Cilia- and flagella-associated protein 43 (CFAP43), Homo sapiens

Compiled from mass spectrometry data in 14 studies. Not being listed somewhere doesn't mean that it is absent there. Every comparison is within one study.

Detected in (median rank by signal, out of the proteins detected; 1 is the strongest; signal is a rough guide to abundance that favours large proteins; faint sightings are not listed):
* myotubes [rank 940 of 2500 (1 study)]
* sperm [rank 1300 of 4500 (6 studies, 370 to 2300)]
* heart left ventricle [rank 1500 of 2500 (1 study)]
* bronchoalveolar lavage fluid [rank 2300 of 4600 (1 study)]
* BeWo b30 cells [rank 2100 of 3300 (1 study)]
* nasal epithelium ALI culture [rank 2700 of 4300 (1 study)]
* nasal epithelium ALI culture (Homo sapiens with Severe acute respiratory syndrome coronavirus 2) [rank 2800 of 4300 (1 study)]
* PANC-1 cells [rank 5500 of 8600 (1 study)]
* T-REx-293 cells [rank 5800 of 8900 (1 study)]

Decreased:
* human PANC-1 pancreatic cancer cells | RMC-7977 (24 h) vs DMSO | 1.8x (n=3)
* human PANC-1 pancreatic cancer cells | RMC-7977 (168 h) vs DMSO | 1.7x (n=3)

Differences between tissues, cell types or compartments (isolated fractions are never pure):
* laser-microdissected epithelial cells from human fallopian tube lesions and high-grade serous carcinoma | FOXJ1-positive vs FOXJ1-negative epithelium | 2.1x higher (n=25)